# VIT_07s0031g02350 – Auxilin-related protein 2 in Vitis vinifera

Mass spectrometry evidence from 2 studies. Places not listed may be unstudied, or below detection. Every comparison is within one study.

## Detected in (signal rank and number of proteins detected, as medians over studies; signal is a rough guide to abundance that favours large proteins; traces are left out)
* leaf (Vitis vinifera with Grapevine red blotch virus): no. 1400 of 2400 (1 study)
* leaf petiole (Vitis vinifera with Grapevine red blotch virus): no. 2000 of 4000 (1 study)
* leaf petiole: no. 2100 of 3900 (1 study)

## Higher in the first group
* berry mesocarp of Niagara Rosada grapevine; veraison vs pre-veraison: 2.8x (n=3)
* berry mesocarp of Niagara Rosada grapevine; post-veraison vs pre-veraison: 3.1x (n=3)